# Homo sapiens UBFD1 Ubiquitin domain-containing protein UBFD1 (entries 1 to 217 of 652)

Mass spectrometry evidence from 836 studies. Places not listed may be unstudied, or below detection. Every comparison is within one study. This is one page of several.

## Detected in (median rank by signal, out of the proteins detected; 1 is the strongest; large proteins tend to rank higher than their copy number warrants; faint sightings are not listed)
germinal vesicle oocytes; rank 270 of 6000 (1 study)
2-cell embryo; rank 360 of 6100 (1 study)
interventricular septum; rank 580 of 5400 (1 study)
A549-ACE2 cells (Homo sapiens with Severe acute respiratory syndrome-related coronavirus); rank 720 of 5700 (1 study)
telencephalic organoids; rank 740 of 5900 (1 study)
mammary epithelial and breast cancer cell lines; rank 650 of 4300 (1 study)
HEK293 Flp-In cells; rank 980 of 8400 (1 study)
colon cancer cells; rank 890 of 6100 (1 study)
mesangial cells; rank 970 of 6800 (1 study)
aortic smooth muscle cells; rank 870 of 5300 (1 study)
MRC-5 cells (Homo sapiens with Simian adenovirus Y25 with Severe acute respiratory syndrome coronavirus 2); rank 950 of 5900 (1 study)
tumor; rank 990 of 6200 (1 study)
double-positive cells; rank 950 of 5800 (1 study)
iPSC-derived dopaminergic neurons; rank 1200 of 8800 (1 study)
mammary xenograft tumor (Homo sapiens with Mus musculus); rank 1100 of 8100 (1 study)
testis; rank 960 of 5700 (1 study)
Flp-In 293 cells; rank 1100 of 7700 (1 study)
MRC-5 cells; rank 1000 of 5900 (1 study)
HLE-B3 cells; rank 920 of 4600 (1 study)
Merkel cell carcinoma xenograft tumor (Homo sapiens with Mus musculus); rank 1400 of 11000 (1 study)
MCF7 and T47D cells; rank 1200 of 7400 (1 study)
neurons; rank 1100 of 5800 (1 study)
NT2 cells; rank 1100 of 6100 (2 studies, 720 to 1500)
brain organoids (Homo sapiens with Oropouche virus); rank 1000 of 5200 (1 study)
iPSC-derived midbrain progenitor cells; rank 1200 of 6700 (1 study)
neural stem cells; rank 1400 of 8400 (2 studies, 1300 to 1500)
RCC4 cells; rank 1200 of 6300 (1 study)
SW1990 cells; rank 1300 of 7000 (1 study)
NCI-H292 cells; rank 1200 of 6000 (1 study)
iPSC-derived midbrain dopaminergic neurons; rank 1300 of 6800 (2 studies, 1100 to 1500)
pericytes (Homo sapiens with Severe acute respiratory syndrome coronavirus 2); rank 1300 of 6500 (1 study)
cortical plate; rank 810 of 2600 (1 study)
pancreatic neuroendocrine neoplasm; rank 1300 of 7000 (1 study)
hESC-derived organoids; rank 1400 of 7200 (1 study)
HepG2 cells; rank 1300 of 6200 (19 studies, middle half 940 to 1700)
HCT-15 cells; rank 1300 of 5900 (2 studies, 680 to 1800)
naive pluripotent stem cells; rank 1100 of 4300 (1 study)
iPSC-derived astrocytes (Homo sapiens with JC polyomavirus); rank 1400 of 7600 (1 study)
C3A cells; rank 980 of 3400 (1 study)
pericytes (Homo sapiens with Human immunodeficiency virus 1 with Severe acute respiratory syndrome coronavirus 2); rank 1400 of 6500 (1 study)
LP-1 cells; rank 1500 of 8100 (1 study)
stem cell-derived cerebral organoids; rank 1300 of 5600 (1 study)
patient-derived tumoroids; rank 1400 of 6600 (1 study)
HFFF2 cells; rank 1400 of 6700 (1 study)
H1299 cells; rank 1500 of 7300 (3 studies, 1200 to 1600)
MEG-01 cells; rank 1500 of 7300 (2 studies, 1100 to 1900)
blood outgrowth endothelial cells; rank 1600 of 8300 (1 study)
OPM-2 cells; rank 1600 of 8100 (1 study)
liver endothelial cells; rank 1600 of 8400 (1 study)
cardiac endothelial cells; rank 1600 of 8400 (1 study)
trophectoderm-like cells; rank 1700 of 8600 (1 study)
SNU-387 cells; rank 1400 of 6300 (2 studies)
RC-K8 cells; rank 1600 of 7800 (1 study)
MFM223 and MDA-MB-231 cells; rank 1500 of 6900 (1 study)
293T cells; rank 1600 of 7600 (1 study)
293T cells (Homo sapiens with Severe acute respiratory syndrome coronavirus 2); rank 1600 of 7600 (1 study)
A2780 cells; rank 1400 of 6100 (4 studies, 680 to 1900)
hepatic progenitor cells; rank 1100 of 3400 (1 study)
cholangiocytes; rank 1600 of 7500 (1 study)
SK-N-BE(2) cells; rank 1500 of 6600 (2 studies, 1200 to 1800)
imBMEP-A cells; rank 1100 of 3500 (1 study)
oocytes; rank 820 of 1900 (1 study)
HCC1937 cells; rank 1200 of 4100 (1 study)
kidney endothelial cells; rank 1700 of 8500 (1 study)
cerebral organoids; rank 1500 of 6500 (6 studies, 920 to 2300)
T-ALL cells; rank 1600 of 7500 (1 study)
differentiated neural progenitor cells; rank 1500 of 5900 (1 study)
T47D cells; rank 1300 of 4800 (7 studies, 970 to 2000)
pancreatic cancer cell lines; rank 1100 of 3500 (1 study)
glioma stem cells; rank 1800 of 8500 (2 studies, 1400 to 2200)
H441 cells; rank 1700 of 7700 (2 studies, 1500 to 2000)
prostate cancer cells; rank 1900 of 9600 (1 study)
SW620 cells; rank 1600 of 6700 (4 studies, 500 to 2200)
embryoid bodies; rank 1700 of 7200 (1 study)
pluripotent stem cells; rank 1500 of 5600 (1 study)
H460 cells; rank 1600 of 6500 (1 study)
NT2-D1 cells; rank 1400 of 4800 (1 study)
Huh7 cells (Homo sapiens with SARS coronavirus); rank 1600 of 6500 (1 study)
endothelial colony forming cells; rank 1800 of 8300 (1 study)
fibroblasts; rank 1600 of 6800 (5 studies, 1000 to 5100)
prostate cancer organoids; rank 1700 of 7100 (1 study)
articular chondrocytes; rank 1700 of 7200 (1 study)
SK-BR-3 cells; rank 1500 of 5700 (2 studies, 1200 to 1900)
SNU-C5 cells (Homo sapiens with Escherichia coli); rank 1900 of 9100 (1 study)
HFFF-TERT fibroblasts (Homo sapiens with Human betaherpesvirus 5); rank 1700 of 7000 (2 studies, 1200 to 2300)
Panc-1 cells; rank 1600 of 6200 (6 studies, 1100 to 3200)
ARPE-19 cells; rank 1700 of 6600 (2 studies, 1200 to 2100)
BeWo b30 cells; rank 1300 of 4000 (1 study)
MCF-7 cells; rank 1500 of 5000 (27 studies, middle half 1200 to 1800)
motor cortex; rank 1200 of 3000 (1 study)
iPSC-derived cardiomyocyte differentiation culture; rank 1400 of 4400 (1 study)
blood serum; rank 770 of 1300 (1 study)
lung endothelial cells; rank 1900 of 8500 (1 study)
KM12 cells; rank 1600 of 5500 (2 studies, 1100 to 2000)
JJN-3 cells; rank 1900 of 8400 (1 study)
mobilized peripheral blood CD34+ cells; rank 1900 of 8300 (1 study)
SNU-C5 cells; rank 1900 of 8000 (1 study)
JSQ-3 cells; rank 1200 of 3300 (1 study)
HMy2.C1R cells; rank 1900 of 7700 (1 study)
U1 cells (Homo sapiens with Human immunodeficiency virus 1); rank 1700 of 6400 (1 study)
BT-474 cells; rank 1600 of 5800 (4 studies, 1300 to 2600)
NCI-H660 cells; rank 2100 of 9500 (1 study)
Huh7 cells (Homo sapiens with Severe acute respiratory syndrome coronavirus 2); rank 1600 of 5900 (2 studies, 1400 to 1900)
luminal progenitor cells; rank 1600 of 5800 (1 study)
HaCaT cells (Homo sapiens with Human alphaherpesvirus 1); rank 1600 of 5800 (1 study)
foreskin fibroblasts; rank 1800 of 7200 (1 study)
OVCAR-3 cells; rank 1700 of 6000 (2 studies, 1000 to 2300)
iPSC-derived cardiomyocytes; rank 1700 of 6000 (7 studies, 1300 to 4100)
KURAMOCHI cells; rank 1500 of 5100 (1 study)
VL-17A cells; rank 1700 of 6100 (1 study)
pericytes; rank 1800 of 6500 (1 study)
Panc 10.05 cells; rank 1600 of 5500 (1 study)
bone marrow mesenchymal stem cells; rank 1500 of 4400 (2 studies, 480 to 2400)
neural progenitor cells; rank 1800 of 6500 (4 studies, 960 to 2500)
HFFF2 cells (Homo sapiens with Human betaherpesvirus 5); rank 1800 of 6800 (1 study)
cancer cell lines; rank 1800 of 6900 (2 studies, 1300 to 2400)
BE(2)-C cells; rank 1600 of 5400 (2 studies, 1400 to 1800)
brain endothelial cells; rank 2000 of 8500 (1 study)
LX-2 cells; rank 1900 of 7300 (2 studies, 1600 to 2200)
iPSC-derived endothelial cells; rank 1800 of 6700 (1 study)
K029A cells; rank 1800 of 6600 (1 study)
HEK293T cells (Homo sapiens with Severe acute respiratory syndrome coronavirus 2); rank 1600 of 5200 (1 study)
HUVEC; rank 1800 of 6500 (5 studies, 1500 to 3400)
fibroblasts (Homo sapiens with Murine respirovirus); rank 1900 of 7300 (1 study)
HAP1 cells; rank 1900 of 7100 (11 studies, middle half 1200 to 2700)
BT-549 cells; rank 1900 of 7000 (3 studies, 1200 to 3300)
midbrain organoids; rank 1800 of 6300 (1 study)
induced neurons; rank 1700 of 5900 (5 studies, 1000 to 2500)
dermal microvascular endothelial cells; rank 1800 of 6700 (2 studies, 1500 to 2100)
Calu-3 cells; rank 1900 of 7400 (2 studies, 980 to 2900)
1321N1 cells; rank 2300 of 11000 (1 study)
brain; rank 1700 of 5500 (2 studies, 1300 to 2100)
lymphoma cell lines; rank 2100 of 9100 (1 study)
SH-SY5Y cells; rank 2000 of 7500 (13 studies, middle half 1600 to 2300)
PNT1A cells; rank 1600 of 5300 (1 study)
HFFF-TERT fibroblasts; rank 1900 of 6900 (2 studies)
Calu-3 cells (Homo sapiens with Severe acute respiratory syndrome coronavirus 2); rank 2000 of 7400 (4 studies, 1000 to 2700)
iPSC-derived cortical neurons; rank 1700 of 5500 (2 studies, 1500 to 1800)
iPSC-derived neurons; rank 1900 of 6800 (6 studies, 950 to 3100)
SKOV3-IP1 cells; rank 1800 of 6300 (1 study)
SCC61 cells; rank 1300 of 3300 (1 study)
EBC-1 cells; rank 1600 of 5000 (2 studies, 1500 to 1700)
fibroblasts (Homo sapiens with human cytomegalovirus); rank 1900 of 6600 (1 study)
SK-MEL-28 cells; rank 2400 of 11000 (1 study)
EA.hy926 cells; rank 2100 of 7900 (2 studies, 2000 to 2100)
Huh7 cells; rank 2000 of 7300 (10 studies, middle half 1500 to 2500)
neuroblastoma cells; rank 1200 of 2700 (2 studies, 710 to 1700)
hematopoietic stem cells; rank 1400 of 3500 (1 study)
iPSC-derived neural cells; rank 2100 of 8300 (1 study)
KM12SM cells; rank 1900 of 6700 (1 study)
IMR-90 cells; rank 2000 of 7500 (1 study)
Flp-In T-REx 293 cells; rank 2100 of 8300 (1 study)
embryonic stem cells; rank 2000 of 7200 (5 studies, 1100 to 3200)
HFFF-TERT fibroblasts (Homo sapiens with Vaccinia virus); rank 2000 of 6900 (2 studies, 1900 to 2100)
SK-N-SH cells (Homo sapiens with Severe acute respiratory syndrome coronavirus 2); rank 1600 of 4600 (1 study)
LM2 cells; rank 2000 of 7400 (1 study)
SNU-423 cells; rank 1900 of 6600 (1 study)
SW480 cells; rank 2100 of 7400 (6 studies, 990 to 2500)
JeKo-1 cells; rank 1800 of 5500 (1 study)
A375R cells; rank 1800 of 5600 (1 study)
leukemic stem/progenitor cells; rank 2200 of 7800 (1 study)
iPSC-derived astrocytes; rank 2000 of 6800 (4 studies, 990 to 4300)
SK-N-BE(2) cells (Homo sapiens with Human alphaherpesvirus 3); rank 1800 of 5600 (1 study)
U-87 MG cells; rank 2200 of 7900 (2 studies, 1900 to 2400)
A549 cells (Homo sapiens with Severe acute respiratory syndrome coronavirus 2); rank 1600 of 4500 (3 studies, 1300 to 2000)
K562 cells; rank 1900 of 6200 (19 studies, middle half 1700 to 2700)
Ishikawa cells; rank 1800 of 5400 (2 studies, 1600 to 2000)
Jurkat cells; rank 2000 of 6500 (15 studies, middle half 1500 to 3200)
mesenchymal stem cells; rank 2000 of 6300 (3 studies, 1400 to 2100)
coronary artery endothelial cells; rank 1700 of 4700 (3 studies, 1600 to 2800)
pancreatic cancer cells; rank 2100 of 7000 (2 studies, 2000 to 2200)
HEK293T cells; rank 1800 of 5600 (38 studies, middle half 1200 to 2100)
synovial fibroblasts; rank 1600 of 4100 (2 studies, 1100 to 2000)
lentoid bodies; rank 2300 of 8700 (1 study)
skeletal muscle fibers; rank 1400 of 3200 (1 study)
A549 cells; rank 2000 of 6300 (26 studies, middle half 1700 to 2300)
choroid plexus organoids; rank 2000 of 6300 (1 study)
MM.1S cells; rank 1800 of 5400 (7 studies, 1200 to 4700)
UMRC-2 cells; rank 1200 of 2400 (1 study)
lymph node perfusate; rank 980 of 1500 (1 study)
RD cells; rank 2200 of 7700 (2 studies, 1800 to 2600)
skeletal muscle; rank 1800 of 4700 (3 studies, 430 to 2400)
glioblastoma cells; rank 2100 of 6800 (4 studies, 1700 to 2400)
EGI-1 cells; rank 2000 of 5800 (1 study)
LS174T cells; rank 2000 of 6000 (1 study)
DAOY cells; rank 2000 of 5900 (2 studies, 1600 to 2400)
WM239A cells; rank 2200 of 7200 (1 study)
PSN1 cells; rank 2500 of 8900 (1 study)
umbilical vein endothelial cells; rank 2000 of 5900 (3 studies, 1900 to 3300)
stem cell-derived islets; rank 1800 of 4700 (1 study)
LNCaP cells; rank 2100 of 6100 (6 studies, 1200 to 3000)
2102Ep cells; rank 1500 of 3200 (1 study)
retinal pigment epithelium; rank 2200 of 7100 (1 study)
T-REx-293 cells; rank 2200 of 7100 (2 studies, 1900 to 2500)
low-grade serous ovarian carcinoma cell lines; rank 2000 of 5500 (1 study)
MKN cells; rank 1200 of 2200 (1 study)
A375 cells; rank 2100 of 6000 (12 studies, middle half 1700 to 2600)
HT-29 cells; rank 2400 of 8300 (4 studies, 1200 to 3100)
A549 cells (Homo sapiens with Influenza A virus); rank 2200 of 7100 (4 studies, 1500 to 4000)
NALM-6 cells; rank 2400 of 8100 (1 study)
SU-DIPGXIII cells; rank 1400 of 2600 (1 study)
Caco-2 cells (Homo sapiens with Severe acute respiratory syndrome coronavirus 2); rank 1900 of 4900 (3 studies, 1800 to 2300)
Hep3B2.1-7 cells; rank 2200 of 6600 (1 study)
OECM-1 cells; rank 2200 of 6700 (1 study)
aortic endothelial cells; rank 2100 of 6100 (2 studies, 1900 to 2300)
sensorimotor cortex; rank 1500 of 3200 (1 study)
MDA-MB-231-LM2 cells; rank 2000 of 5600 (1 study)
KM12C cells; rank 2200 of 6800 (1 study)
LUHMES cells; rank 1900 of 4700 (2 studies, 1400 to 2300)
cartilage chondrocytes; rank 1500 of 3100 (1 study)
Huh7 cells (Homo sapiens with MERS coronavirus); rank 2200 of 6900 (1 study)
left ventricle; rank 2100 of 6200 (3 studies, 2000 to 2600)
NB1 cells; rank 2500 of 8300 (2 studies, 2200 to 2800)
1BR3-hTERT cells; rank 2300 of 7400 (1 study)
AMO-1 cells; rank 2000 of 5300 (1 study)
blastocyst; rank 2100 of 5800 (1 study)
LS180 cells; rank 2900 of 11000 (1 study)